**Phospholipids and sphingomyelins in human umbilical arterial cord blood plasma**

Arterial blood was drawn from umbilical cords after delivery, and plasma was prepared from it. The umbilical arteries carry blood from the fetus back to the placenta, so this sample reflects the fetal circulation at birth. Lipids were extracted and measured by a targeted direct-infusion method that quantifies individual species of phosphatidylcholine, phosphatidylethanolamine, their lyso forms and sphingomyelin.

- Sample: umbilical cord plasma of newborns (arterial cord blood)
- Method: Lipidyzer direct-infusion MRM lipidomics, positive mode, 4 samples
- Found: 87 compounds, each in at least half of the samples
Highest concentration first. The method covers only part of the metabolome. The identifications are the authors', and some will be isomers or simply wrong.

1. PC 16:0_20:4
2. PC 16:0_18:1
3. PC 18:0_20:4
4. PC 16:0_18:2
5. SM with a 20:0 acyl chain
6. PC 16:0_22:6
7. PC 16:0_20:3
8. SM with a 16:0 acyl chain
9. SM with a 22:0 acyl chain
10. LPC 16:0
11. PC 18:0_18:2
12. SM with a 22:1 acyl chain
13. SM with a 24:0 acyl chain
14. SM with a 24:1 acyl chain
15. PC 18:0_20:3
16. PC 18:0_22:6
17. PC 18:0_18:1
18. SM with a 18:0 acyl chain
19. PC 16:0_16:0
20. PC 16:0_16:1
21. PC 18:1_20:4
22. LPC 18:1
23. PC 16:0_18:0
24. PC 16:0_22:5
25. SM with a 18:1 acyl chain
26. LPC 18:2
27. LPC 18:0
28. PC 18:1_18:2
29. PE 18:0_20:4
30. LPC 20:4
31. PC 18:0_22:5
32. PC 16:0_20:2
33. SM with a 20:1 acyl chain
34. PC 18:1_18:1
35. PE 16:0_22:6
36. PC 18:1_20:3
37. PC 16:0_22:4
38. SM with a 14:0 acyl chain
39. PC 18:1_16:1
40. PE 18:0_22:6
41. PE P-16:0_22:6
42. LPC 16:1
43. LPC 20:3
44. PC 16:0_20:5
45. PE 16:0_20:4
46. PC 18:0_22:4
47. PE P-16:0_20:4
48. PC 18:0_20:2
49. PE P-18:0_20:4
50. PE 18:0_18:1
51. PE 18:0_18:2
52. PC 16:0_14:0
53. PC 18:0_18:0
54. PE P-18:0_22:6
55. PC 18:2_16:1
56. PC 18:2_20:4
57. PC 16:0_18:3
58. PC 18:0_20:5
59. SM with a 26:0 acyl chain
60. PC 18:0_16:1
61. PC 14:0_18:1
62. PE 18:0_20:3
63. PC 17:0_20:4
64. LPE 16:0
65. PE P-16:0_22:4
66. PE P-18:1_20:4
67. PE 18:1_20:4
68. SM with a 26:1 acyl chain
69. LPE 18:0
70. LPE 18:2
71. PC 17:0_18:2
72. PC 18:2_18:2
73. PE 16:0_18:2
74. LPE 18:1
75. PE 16:0_18:1
76. LPE 20:4
77. PE P-16:0_18:1
78. PE P-18:0_22:4
79. PE O-18:0_20:4
80. LPC 17:0
81. LPC 22:6
82. LPC 15:0
83. PE 18:0_18:0
84. LPC 20:2
85. LPE 20:3
86. LPC 14:0
87. PE P-18:0_18:1

Arachidonate-containing phosphatidylcholines (PC 16:0_20:4, PC 18:0_20:4) rank at or above the linoleate species PC 16:0_18:2. This fits the known enrichment of arachidonic acid in fetal compared with maternal plasma lipids. The assay targets phospholipid and sphingomyelin classes, so neutral lipids such as triglycerides and cholesteryl esters are not part of this list.